## RAB18 (Ras-related protein Rab-18) in Equus caballus

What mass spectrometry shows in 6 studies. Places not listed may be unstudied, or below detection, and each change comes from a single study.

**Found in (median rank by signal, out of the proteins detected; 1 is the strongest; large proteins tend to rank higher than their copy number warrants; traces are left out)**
• superficial digital flexor tendon [rank 790 of 4600 (1 study)]
• common digital extensor tendon [rank 790 of 3800 (1 study)]
• deep digital flexor tendon [rank 820 of 3900 (1 study)]
• myofibroblasts [rank 910 of 3200 (1 study)]
• articular cartilage [rank 1200 of 3000 (1 study)]
• right ventricle [rank 1500 of 4600 (1 study)]
• endometrium [rank 990 of 2000 (1 study)]
• right atrium [rank 1700 of 3900 (2 studies, 1500 to 1900)]
• left atrium [rank 1700 of 3800 (2 studies, 1400 to 1900)]
• left ventricle [rank 1800 of 3600 (2 studies)]